== Oryctolagus cuniculus HP, Haptoglobin [P19007] ==

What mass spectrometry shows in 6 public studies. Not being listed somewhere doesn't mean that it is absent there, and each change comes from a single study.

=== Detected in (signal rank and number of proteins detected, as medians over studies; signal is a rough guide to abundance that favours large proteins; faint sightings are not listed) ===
- heart left ventricle — #160 of 4300 (1 study)
- seminal plasma — #220 of 460 (1 study)
- liver — #330 of 800 (3 studies, 300 to 660)

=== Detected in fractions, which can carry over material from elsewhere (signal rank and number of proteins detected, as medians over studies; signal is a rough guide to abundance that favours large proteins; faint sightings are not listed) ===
- blood serum, depleted of abundant proteins — #12 of 310 (1 study)
- blood serum, depleted of abundant proteins (Oryctolagus cuniculus with Schistosoma japonicum) — #18 of 280 (1 study)

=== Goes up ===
- serum of New Zealand rabbits depleted of albumin and IgG; 6 weeks after Schistosoma japonicum infection vs before infection: 2× (n=3, technical repeats)